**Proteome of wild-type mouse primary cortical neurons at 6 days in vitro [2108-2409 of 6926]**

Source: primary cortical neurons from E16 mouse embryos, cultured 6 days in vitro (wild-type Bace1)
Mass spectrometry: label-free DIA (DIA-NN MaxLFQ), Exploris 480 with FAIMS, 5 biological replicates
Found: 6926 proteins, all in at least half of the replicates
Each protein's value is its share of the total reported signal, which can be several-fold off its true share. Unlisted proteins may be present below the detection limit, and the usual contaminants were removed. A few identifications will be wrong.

rank	gene	abundance (ppm)	detected_in
2108	Ak4	58	5/5
2109	Sart3	58	5/5
2110	Supt5h	58	5/5
2111	Cd151	58	5/5
2112	Spcs3	58	5/5
2113	Abhd4	58	5/5
2114	Cst3	58	5/5
2115	Atg2b	58	5/5
2116	Nectin2	58	5/5
2117	Frmd4a	58	5/5
2118	Ctsz	58	5/5
2119	Exoc3	58	5/5
2120	Dpp8	58	5/5
2121	Pomgnt2	58	5/5
2122	Akr7a2	58	5/5
2123	Cwc15	58	5/5
2124	Camsap1	58	5/5
2125	Cstb	58	5/5
2126	Pla2g15	57	5/5
2127	Abraxas2	57	5/5
2128	Ppp5c	57	5/5
2129	Atl2	57	5/5
2130	Mapk8	57	5/5
2131	Tle5	57	5/5
2132	Mtap	57	5/5
2133	Arih1	57	5/5
2134	Bcl2l1	57	5/5
2135	Dnajc11	57	5/5
2136	Stk39	57	5/5
2137	Sypl1	57	5/5
2138	Mcrip1	57	5/5
2139	Cdc42bpb	57	5/5
2140	Pura	57	5/5
2141	Drap1	57	5/5
2142	Calb1	57	5/5
2143	Dym	57	5/5
2144	Bckdha	57	5/5
2145	Pon2	57	5/5
2146	Trappc2l	57	5/5
2147	Uba6	57	5/5
2148	Prkar1a	57	5/5
2149	Snx4	57	5/5
2150	Gnb5	57	5/5
2151	Nceh1	57	5/5
2152	Dnajc3	57	5/5
2153	Rbx1	57	5/5
2154	Ckmt1	57	5/5
2155	Islr2	57	5/5
2156	P33monox	57	5/5
2157	Ago2	57	5/5
2158	Efnb3	57	5/5
2159	Slirp	57	5/5
2160	Ahcyl1	56	5/5
2161	Naa10	56	5/5
2162	Echdc1	56	5/5
2163	Dip2b	56	5/5
2164	Nfia	56	5/5
2165	Ublcp1	56	5/5
2166	Cbx5	56	5/5
2167	Amfr	56	5/5
2168	Rragd/Rragc	56	5/5
2169	Septin2	56	5/5
2170	Ankrd17	56	5/5
2171	Comt	56	5/5
2172	Actr3b	56	5/5
2173	Pmpca	56	5/5
2174	Arsa	56	5/5
2175	Wipi2	56	5/5
2176	Sult4a1	55	5/5
2177	Ric8a	55	5/5
2178	Rraga	55	5/5
2179	Slc16a1	55	5/5
2180	Acin1	55	5/5
2181	Npl	55	5/5
2182	Ncam2	55	5/5
2183	Ift22	55	5/5
2184	Trim9	55	5/5
2185	Rabep1	55	5/5
2186	Pcbp4	55	5/5
2187	Amer2	55	5/5
2188	Kif21a	55	5/5
2189	Bag1	55	5/5
2190	Aamdc	55	5/5
2191	Txnl4a	55	5/5
2192	Plcg1	55	5/5
2193	Q3UE31	55	5/5
2194	Ttl	55	5/5
2195	Trappc6b	55	5/5
2196	Slc2a3	55	5/5
2197	Nrgn	54	5/5
2198	Matk	54	5/5
2199	Htatsf1	54	5/5
2200	Dpf1	54	5/5
2201	Mtor	54	5/5
2202	Hagh	54	5/5
2203	Scfd1	54	5/5
2204	Gnl1	54	5/5
2205	Apc	54	5/5
2206	Clcn4	54	5/5
2207	Ipo11	54	5/5
2208	Ilkap	54	5/5
2209	Pik3c3	54	5/5
2210	Ilk	54	5/5
2211	Tax1bp3	54	5/5
2212	Pmm1	54	5/5
2213	Lemd2	54	5/5
2214	Prrc1	54	5/5
2215	Lztfl1	54	5/5
2216	Wdr12	54	5/5
2217	Rfk	54	5/5
2218	Sec24c	54	5/5
2219	Pccb	54	5/5
2220	Mtrex	54	5/5
2221	Dctn6	54	5/5
2222	Smap1	54	5/5
2223	Dnajb12	54	5/5
2224	Hnrnpul1	54	5/5
2225	Eps15l1	54	5/5
2226	Arl15	54	5/5
2227	Apeh	54	5/5
2228	Hibch	54	5/5
2229	Mgst1	54	5/5
2230	Podxl2	53	5/5
2231	Eipr1	53	5/5
2232	Nrxn2	53	5/5
2233	Ythdf2	53	5/5
2234	Wasl	53	5/5
2235	Extl2	53	5/5
2236	Trappc1	53	5/5
2237	Ppp4c	53	5/5
2238	Smarcb1	53	5/5
2239	Vps53	53	5/5
2240	Grk2	53	5/5
2241	Zfpl1	53	5/5
2242	Dhodh	53	5/5
2243	Srp72	53	5/5
2244	Prkacb	53	5/5
2245	Zc3h15	53	5/5
2246	Mapk8ip3	53	5/5
2247	Setd3	53	5/5
2248	Eif2a	53	5/5
2249	Slc27a1	53	5/5
2250	Ppp1r12a	53	5/5
2251	Sos1	53	5/5
2252	Brsk1	53	5/5
2253	Fundc2	53	5/5
2254	Ddi2	53	5/5
2255	Smpd1	53	5/5
2256	Unc13a	53	5/5
2257	Ahsa2	53	5/5
2258	Mta1	53	5/5
2259	Vps11	53	5/5
2260	Mrps23	53	5/5
2261	Nup93	53	5/5
2262	Pmpcb	52	5/5
2263	Sfxn5	52	5/5
2264	Cfap36	52	5/5
2265	Nav3	52	5/5
2266	Dr1	52	5/5
2267	Sdr39u1	52	5/5
2268	Dnajc2	52	5/5
2269	Lage3	52	5/5
2270	Txlna	52	5/5
2271	Stxbp5	52	5/5
2272	Acadvl	52	5/5
2273	Osgep	52	5/5
2274	Acot13	52	5/5
2275	Fn3krp	52	5/5
2276	Yme1l1	52	5/5
2277	Fto	52	5/5
2278	Retreg2	52	5/5
2279	Aig1	52	5/5
2280	Aldh7a1	52	5/5
2281	Pnpla8	52	5/5
2282	Ppil4	52	5/5
2283	Nans	52	5/5
2284	Exoc4	52	5/5
2285	Kif3c	52	5/5
2286	Plppr2	52	5/5
2287	Iglon5	52	5/5
2288	Aak1	51	5/5
2289	Camkk2	51	5/5
2290	Ap3m2	51	5/5
2291	Armc8	51	5/5
2292	Wdr7	51	5/5
2293	Map7d1	51	5/5
2294	Ccdc47	51	5/5
2295	Rnf214	51	5/5
2296	Pmvk	51	5/5
2297	Prr36	51	5/5
2298	Ptpn1	51	5/5
2299	Ccdc22	51	5/5
2300	Rbm17	51	5/5
2301	Grip1	51	5/5
2302	Lims1	51	5/5
2303	Prkca	51	5/5
2304	Cyp46a1	51	5/5
2305	Herc1	51	5/5
2306	Cr1l	51	5/5
2307	Kifbp	51	5/5
2308	Nudcd2	51	5/5
2309	Acsl3	51	5/5
2310	Top1	51	5/5
2311	Trim32	51	5/5
2312	Tenm2	51	5/5
2313	Pigu	51	5/5
2314	Slc25a20	51	5/5
2315	Rsu1	51	5/5
2316	Eci2	51	5/5
2317	Gripap1	51	5/5
2318	Cnot3	51	5/5
2319	Gucy1b1	51	5/5
2320	Polr2b	51	5/5
2321	Alad	51	5/5
2322	Adk	51	5/5
2323	Pdcd4	50	5/5
2324	Vti1b	50	5/5
2325	Nagk	50	5/5
2326	Efnb1	50	5/5
2327	Wdr18	50	5/5
2328	Gtf2a2	50	4/5
2329	Naa30	50	5/5
2330	Stag1	50	5/5
2331	Derl1	50	5/5
2332	Spin1	50	5/5
2333	Sorbs2	50	5/5
2334	Tollip	50	5/5
2335	Faf1	50	5/5
2336	Pkn1	50	5/5
2337	Cox20	50	5/5
2338	Eif2b4	50	5/5
2339	Csdc2	50	5/5
2340	Tmem63b	50	5/5
2341	Tmem132a	50	5/5
2342	Tln1	50	5/5
2343	Ash2l	50	5/5
2344	Lpcat3	50	5/5
2345	Nqo1	50	5/5
2346	Akap12	50	5/5
2347	Sec16a	50	5/5
2348	Actl6a	50	5/5
2349	Tial1	50	5/5
2350	Rae1	50	5/5
2351	Tacc2	50	5/5
2352	Mtnd5	50	5/5
2353	Prpf38b	50	5/5
2354	Rab8a	49	5/5
2355	Ppp1r8	49	5/5
2356	Kif3a	49	5/5
2357	Ehbp1	49	5/5
2358	Ecpas	49	5/5
2359	Plppr4	49	5/5
2360	Prpf31	49	5/5
2361	Rrs1	49	4/5
2362	Rab3gap2	49	5/5
2363	Adam22	49	5/5
2364	Prkcb	49	5/5
2365	Naa25	49	5/5
2366	Bckdhb	49	5/5
2367	Tsfm	49	5/5
2368	Ik	49	5/5
2369	Hexb	49	5/5
2370	Cyth2	49	5/5
2371	Tuba8	49	5/5
2372	Pef1	49	5/5
2373	Cox7a2l	49	5/5
2374	Nes	49	5/5
2375	Ctsa	49	5/5
2376	Cadm2	49	5/5
2377	Camsap3	49	5/5
2378	Snx16	49	5/5
2379	Cherp	49	5/5
2380	Negr1	49	5/5
2381	Cpsf1	49	5/5
2382	Smc3	49	5/5
2383	Timm10b	49	5/5
2384	Wdfy3	49	5/5
2385	Timm44	49	5/5
2386	Slc12a5	49	5/5
2387	Mmut	49	5/5
2388	Ctnna1	49	5/5
2389	Lmtk3	49	5/5
2390	Lpcat1	49	5/5
2391	Palld	49	5/5
2392	Ubl7	49	5/5
2393	Ppa2	48	5/5
2394	Baiap2	48	5/5
2395	Cpt1a	48	5/5
2396	Slc25a51	48	5/5
2397	Spast	48	5/5
2398	Maged2	48	5/5
2399	Agpat4	48	5/5
2400	Lrrc40	48	5/5
2401	Spg21	48	5/5
2402	Asap2	48	5/5
2403	Nsg1	48	5/5
2404	Plrg1	48	5/5
2405	Vcpip1	48	5/5
2406	Epb41	48	5/5
2407	Selenoh	48	5/5
2408	U2surp	48	5/5
2409	Hectd3	48	5/5